## Sodium-dependent serotonin transporter (Slc6a4), Mus musculus

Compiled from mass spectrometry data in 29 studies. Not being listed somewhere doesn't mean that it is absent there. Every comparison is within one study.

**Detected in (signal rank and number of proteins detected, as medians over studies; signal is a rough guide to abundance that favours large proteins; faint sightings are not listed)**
peritoneal mast cells: rank 810 of 4700 (1 study)
dentate gyrus: rank 2100 of 4700 (1 study)
liver-recruited macrophages: rank 2400 of 4600 (1 study)
mast cells: rank 3300 of 6600 (1 study)
hypothalamus: rank 3500 of 7100 (3 studies, 3000 to 4100)
striatum: rank 3700 of 7200 (4 studies, 1600 to 5200)
hippocampus: rank 3800 of 6600 (7 studies, 2100 to 4500)
thalamus: rank 4700 of 8800 (1 study)
brain: rank 4900 of 8000 (6 studies, 4200 to 5900)
prefrontal cortex: rank 4400 of 6400 (1 study)
spleen: rank 5100 of 8300 (1 study)
cerebral cortex: rank 5000 of 7900 (2 studies, 4300 to 5800)

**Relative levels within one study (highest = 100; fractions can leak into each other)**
tectum 100, striatum 80, olfactory bulb 54, hippocampus 51, down to cerebellum 10

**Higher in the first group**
brain of C57BL/6J mice; 4 weeks vs 1 week of age: 1.6x (n=9)
sciatic nerve of 4-week-old female mice; spared nerve injury vs sham surgery, 14 days after: quantified only in female 4w SNI d14 (n=5)
spleen of C57BL/6J mice; 4 weeks vs 1 week of age: 4x (n=10)

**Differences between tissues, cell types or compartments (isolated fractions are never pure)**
Mus musculus; cerebellum vs frontal cortex: 3.3x lower (n=8)
Mus musculus; dorsal spinal cord vs dorsal root ganglia: quantified only in Spinal cord (n=6)
Mus musculus; sorted mast cells vs total peritoneal exudate cells: 16x higher (n=6)